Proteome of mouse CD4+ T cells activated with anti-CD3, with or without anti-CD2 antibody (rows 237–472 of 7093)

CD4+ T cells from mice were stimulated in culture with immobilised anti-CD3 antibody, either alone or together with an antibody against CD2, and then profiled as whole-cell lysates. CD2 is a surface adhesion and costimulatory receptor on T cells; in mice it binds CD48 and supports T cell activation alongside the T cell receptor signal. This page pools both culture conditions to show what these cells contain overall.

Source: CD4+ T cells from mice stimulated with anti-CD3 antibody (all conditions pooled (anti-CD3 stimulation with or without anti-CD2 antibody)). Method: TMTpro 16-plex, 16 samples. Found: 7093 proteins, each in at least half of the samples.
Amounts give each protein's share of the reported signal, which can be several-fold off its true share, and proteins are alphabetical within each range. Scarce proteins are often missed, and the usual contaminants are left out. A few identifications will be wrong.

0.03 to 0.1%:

| gene | protein |
| --- | --- |
| Aars1 | Alanine--tRNA ligase, cytoplasmic |
| Abcf1 | ATP-binding cassette sub-family F member 1 |
| Acadl | Long-chain specific acyl-CoA dehydrogenase, mitochondrial |
| Acadvl | Very long-chain specific acyl-CoA dehydrogenase, mitochondrial |
| Acat1 | Acetyl-CoA acetyltransferase, mitochondrial |
| Adss2 | Adenylosuccinate synthetase isozyme 2 |
| Afg3l2 | Mitochondrial inner membrane m-AAA protease component AFG3L2 |
| Akr1b1 | Aldo-keto reductase family 1 member B1 |
| Aldh18a1 | Delta-1-pyrroline-5-carboxylate synthase |
| Aldh2 | Aldehyde dehydrogenase, mitochondrial |
| Anp32a | Acidic leucine-rich nuclear phosphoprotein 32 family member A |
| Anxa5 | Annexin A5 |
| Ap1b1 | AP-1 complex subunit beta-1 |
| Arcn1 | Coatomer subunit delta |
| Arhgap45 | Rho GTPase-activating protein 45 |
| Arhgdia | Rho GDP-dissociation inhibitor 1 |
| Arhgdib | Rho GDP-dissociation inhibitor 2 |
| Arhgef2 | Rho guanine nucleotide exchange factor 2 |
| Ass1 | Argininosuccinate synthase |
| Atp2a2 | Sarcoplasmic/endoplasmic reticulum calcium ATPase 2 |
| Atp5f1c | ATP synthase F(1) complex subunit gamma, mitochondrial |
| Atp5pb | ATP synthase peripheral stalk subunit b, mitochondrial |
| Atrx | Transcriptional regulator ATRX |
| Capg | Macrophage-capping protein |
| Capzb | F-actin-capping protein subunit beta |
| Ccar2 | Cell cycle and apoptosis regulator protein 2 |
| Cdk11b | Cyclin-dependent kinase 11B |
| Ckap5 | Cytoskeleton-associated protein 5 |
| Clic1 | Chloride intracellular channel protein 1 |
| Cndp2 | Cytosolic non-specific dipeptidase |
| Cnn2 | Calponin-2 |
| Copb1 | Coatomer subunit beta |
| Cotl1 | Coactosin-like protein |
| Cs | Citrate synthase, mitochondrial |
| Csde1 | Cold shock domain-containing protein E1 |
| Csk | Tyrosine-protein kinase CSK |
| Dars1 | Aspartate--tRNA ligase, cytoplasmic |
| Ddx1 | ATP-dependent RNA helicase DDX1 |
| Ddx23 | Probable ATP-dependent RNA helicase DDX23 |
| Ddx39b | Spliceosome RNA helicase Ddx39b |
| Dek | Protein DEK |
| Dkc1 | H/ACA ribonucleoprotein complex subunit DKC1 |
| Dnm2 | Dynamin-2 |
| Dock11 | Dedicator of cytokinesis protein 11 |
| Dpp3 | Dipeptidyl peptidase 3 |
| Dsp | Desmoplakin |
| Ecpas | Proteasome adapter and scaffold protein ECM29 |
| Eea1 | Early endosome antigen 1 |
| Eef1d | Elongation factor 1-delta |
| Eif3b | Eukaryotic translation initiation factor 3 subunit B |
| Eif3c | Eukaryotic translation initiation factor 3 subunit C |
| Eif3e | Eukaryotic translation initiation factor 3 subunit E |
| Eif4a3 | Eukaryotic initiation factor 4A-III |
| Eif5b | Eukaryotic translation initiation factor 5B |
| Elmo1 | Engulfment and cell motility protein 1 |
| Esyt1 | Extended synaptotagmin-1 |
| Etfdh | Electron transfer flavoprotein-ubiquinone oxidoreductase, mitochondrial |
| Evl | Ena/VASP-like protein |
| Farsb | Phenylalanine--tRNA ligase beta subunit |
| G6pdx | Glucose-6-phosphate 1-dehydrogenase X |
| Ganab | Neutral alpha-glucosidase AB |
| Gbp7 | Guanylate-binding protein 7 |
| Glg1 | Golgi apparatus protein 1 |
| Gnai2 | Guanine nucleotide-binding protein G(i) subunit alpha-2 |
| Gnl3 | Guanine nucleotide-binding protein-like 3 |
| Gsdmd | Gasdermin-D |
| Gsn | Gelsolin |
| Gspt1 | Eukaryotic peptide chain release factor GTP-binding subunit ERF3A |
| H1-5 | Histone H1.5 |
| Hadhb | Trifunctional enzyme subunit beta, mitochondrial |
| Hcls1 | Hematopoietic lineage cell-specific protein |
| Heatr1 | HEAT repeat-containing protein 1 |
| Hmgb2 | High mobility group protein B2 |
| Hnrnpa1 | Heterogeneous nuclear ribonucleoprotein A1 |
| Hnrnpab | Heterogeneous nuclear ribonucleoprotein A/B |
| Hnrnpc | Heterogeneous nuclear ribonucleoproteins C1/C2 |
| Hnrnpd | Heterogeneous nuclear ribonucleoprotein D |
| Hnrnpr | Heterogeneous nuclear ribonucleoprotein Q |
| Huwe1 | E3 ubiquitin-protein ligase HUWE1 |
| Hyou1 | Hypoxia up-regulated protein 1 |
| Iars1 | Isoleucine--tRNA ligase, cytoplasmic |
| Ide | Insulin-degrading enzyme |
| Igtp | Immunity-related GTPase family M protein 3 |
| Il16 | Pro-interleukin-16 |
| Impdh2 | Inosine-5'-monophosphate dehydrogenase 2 |
| Inpp5d | Phosphatidylinositol 3,4,5-trisphosphate 5-phosphatase 1 |
| Kars1 | Lysine--tRNA ligase |
| Kbtbd11 | Kelch repeat and BTB domain-containing protein 11 |
| Khsrp | Far upstream element-binding protein 2 |
| Larp1 | La-related protein 1 |
| Lbr | Delta(14)-sterol reductase LBR |
| Lck | Proto-oncogene tyrosine-protein kinase LCK |
| Lmna | Prelamin-A/C |
| Lmnb2 | Lamin-B2 |
| Lsp1 | Lymphocyte-specific protein 1 |
| Macroh2a1 | Core histone macro-H2A.1 |
| Map4 | Microtubule-associated protein 4 |
| Mars1 | Methionine--tRNA ligase, cytoplasmic |
| Matr3 | Matrin-3 |
| Mcm4 | DNA replication licensing factor MCM4 |
| Mcm7 | DNA replication licensing factor MCM7 |
| Mdn1 | Midasin |
| Me2 | NAD-dependent malic enzyme, mitochondrial |
| Msh2 | DNA mismatch repair protein Msh2 |
| Msh6 | DNA mismatch repair protein Msh6 |
| Mta2 | Metastasis-associated protein MTA2 |
| Myl6 | Myosin light polypeptide 6 |
| Myo1g | Unconventional myosin-Ig |
| Naa15 | N-alpha-acetyltransferase 15, NatA auxiliary subunit |
| Nasp | Nuclear autoantigenic sperm protein |
| Ndufs1 | NADH-ubiquinone oxidoreductase 75 kDa subunit, mitochondrial |
| Nfkb1 | Nuclear factor NF-kappa-B p105 subunit |
| Nnt | NAD(P) transhydrogenase, mitochondrial |
| Nono | Non-POU domain-containing octamer-binding protein |
| Nop2 | 28S rRNA (cytosine-C(5))-methyltransferase |
| Nop58 | Nucleolar protein 58 |
| Nup133 | Nuclear pore complex protein Nup133 |
| Nup153 | Nuclear pore complex protein Nup153 |
| Nup205 | Nucleoporin 205 |
| Nup214 | Nuclear pore complex protein Nup214 |
| Nup98 | Nuclear pore complex protein Nup98-Nup96 |
| Ogdh | 2-oxoglutarate dehydrogenase complex component E1 |
| Ola1 | Obg-like ATPase 1 |
| Oxct1 | Succinyl-CoA:3-ketoacid coenzyme A transferase 1, mitochondrial |
| Pbrm1 | Protein polybromo-1 |
| Pdcd6ip | Programmed cell death 6-interacting protein |
| Pdia6 | Protein disulfide-isomerase A6 |
| Pfas | Phosphoribosylformylglycinamidine synthase |
| Pfkp | ATP-dependent 6-phosphofructokinase, platelet type |
| Phb2 | Prohibitin-2 |
| Pitrm1 | Presequence protease, mitochondrial |
| Plaa | Phospholipase A-2-activating protein |
| Pml | Protein PML |
| Ppa1 | Inorganic pyrophosphatase |
| Ppib | Peptidyl-prolyl cis-trans isomerase B |
| Ppp1r12a | Protein phosphatase 1 regulatory subunit 12A |
| Ppp2r1a | Serine/threonine-protein phosphatase 2A 65 kDa regulatory subunit A alpha isoform |
| Prdx1 | Peroxiredoxin-1 |
| Prmt1 | Protein arginine N-methyltransferase 1 |
| Prpf40a | Pre-mRNA-processing factor 40 homolog A |
| Prpf6 | Pre-mRNA-processing factor 6 |
| Psip1 | PC4 and SFRS1-interacting protein |
| Psma3 | Proteasome subunit alpha type-3 |
| Psma6 | Proteasome subunit alpha type-6 |
| Psmc2 | 26S proteasome regulatory subunit 7 |
| Psmc3 | 26S proteasome regulatory subunit 6A |
| Psmc5 | 26S proteasome regulatory subunit 8 |
| Psmc6 | 26S proteasome regulatory subunit 10B |
| Psmd11 | 26S proteasome non-ATPase regulatory subunit 11 |
| Psmd2 | 26S proteasome non-ATPase regulatory subunit 2 |
| Psmd3 | 26S proteasome non-ATPase regulatory subunit 3 |
| Psme1 | Proteasome activator complex subunit 1 |
| Puf60 | Poly(U)-binding-splicing factor PUF60 |
| Pygb | Glycogen phosphorylase, brain form |
| Pyhin1/Ifi214 | Pyrin and HIN domain-containing protein 1 |
| Rab7a | Ras-related protein Rab-7a |
| Rangap1 | Ran GTPase-activating protein 1 |
| Rap1b | Ras-related protein Rap-1b |
| Rars1 | Arginine--tRNA ligase, cytoplasmic |
| Rasal3 | RAS protein activator like-3 |
| Rbbp7 | Histone-binding protein RBBP7 |
| Rbm14 | RNA-binding protein 14 |
| Rbm39 | RNA-binding protein 39 |
| Rbmxl1 | RNA binding motif protein, X-linked-like-1 |
| Rpa1 | Replication protein A 70 kDa DNA-binding subunit |
| Rpl13a | Large ribosomal subunit protein uL13 |
| Rpl24 | Large ribosomal subunit protein eL24 |
| Rpl34 | Large ribosomal subunit protein eL34 |
| Rpl5 | Large ribosomal subunit protein uL18 |
| Rpl6 | Large ribosomal subunit protein eL6 |
| Rpl7a | Large ribosomal subunit protein eL8 |
| Rplp0 | Large ribosomal subunit protein uL10 |
| Rps11 | Small ribosomal subunit protein uS17 |
| Rps16 | Small ribosomal subunit protein uS9 |
| Rps6ka3 | Ribosomal protein S6 kinase alpha-3 |
| Rps7 | Small ribosomal subunit protein eS7 |
| Rps8 | Small ribosomal subunit protein eS8 |
| Rps9 | Small ribosomal subunit protein uS4 |
| Rpsa | Small ribosomal subunit protein uS2 |
| Rrm1 | Ribonucleoside-diphosphate reductase large subunit |
| Ruvbl1 | RuvB-like 1 |
| Sae1 | SUMO-activating enzyme subunit 1 |
| Safb | Scaffold attachment factor B1 |
| Sart3 | Spliceosome associated factor 3, U4/U6 recycling protein |
| Sdha | Succinate dehydrogenase [ubiquinone] flavoprotein subunit, mitochondrial |
| Septin9 | Septin-9 |
| Serbp1 | SERPINE1 mRNA-binding protein 1 |
| Sf3a1 | Splicing factor 3A subunit 1 |
| Sf3b2 | Splicing factor 3B subunit 2 |
| Sh3kbp1 | SH3 domain-containing kinase-binding protein 1 |
| Shmt2 | Serine hydroxymethyltransferase, mitochondrial |
| Slc25a12 | Electrogenic aspartate/glutamate antiporter SLC25A12, mitochondrial |
| Smarca4 | SWI/SNF-related matrix-associated actin-dependent regulator of chromatin subfamily A member 4 |
| Smc4 | Structural maintenance of chromosomes protein 4 |
| Snrpd2 | Small nuclear ribonucleoprotein Sm D2 |
| Son | Protein SON |
| Sp100 | Nuclear autoantigen Sp-100 |
| Sp110 | Sp110 nuclear body protein |
| Srp54 | Signal recognition particle subunit SRP54 |
| Srrt | Serrate RNA effector molecule homolog |
| Srsf1 | Serine/arginine-rich splicing factor 1 |
| Srsf3 | Serine/arginine-rich splicing factor 3 |
| Ssrp1 | FACT complex subunit SSRP1 |
| Stat5a | Signal transducer and activator of transcription 5A |
| Stk10 | Serine/threonine-protein kinase 10 |
| Stk4 | Serine/threonine-protein kinase 4 |
| Sub1 | Activated RNA polymerase II transcriptional coactivator p15 |
| Sucla2 | Succinate--CoA ligase [ADP-forming] subunit beta, mitochondrial |
| Sun2 | SUN domain-containing protein 2 |
| Tap1 | Antigen peptide transporter 1 |
| Tardbp | TAR DNA-binding protein 43 |
| Tars1 | Threonine--tRNA ligase 1, cytoplasmic |
| Tes | Testin |
| Tfrc | Transferrin receptor protein 1 |
| Thbs1 | Thrombospondin-1 |
| Thoc2 | THO complex subunit 2 |
| Tmpo | Lamina-associated polypeptide 2, isoforms alpha/zeta |
| Tnpo1 | Transportin-1 |
| Tomm70 | Mitochondrial import receptor subunit TOM70 |
| Tpi1 | Triosephosphate isomerase |
| Tpp2 | Tripeptidyl-peptidase 2 |
| Trip12 | E3 ubiquitin-protein ligase TRIP12 |
| Tubb5 | Tubulin beta-5 chain |
| Ubr4 | E3 ubiquitin-protein ligase UBR4 |
| Upf1 | Regulator of nonsense transcripts 1 |
| Usp5 | Ubiquitin carboxyl-terminal hydrolase 5 |
| Usp9x | Ubiquitin carboxyl-terminal hydrolase 9X |
| Utp20 | Small subunit processome component 20 homolog |
| Vcl | Vinculin |
| Vdac1 | Non-selective voltage-gated ion channel VDAC1 |
| Vrk1 | Serine/threonine-protein kinase VRK1 |
| Xpo1 | Exportin-1 |
| Xrn2 | 5'-3' exoribonuclease 2 |
| Yars1 | Tyrosine--tRNA ligase, cytoplasmic |
| Ywhaz | 14-3-3 protein zeta/delta |
| Zc3hav1 | Zinc finger CCCH-type antiviral protein 1 |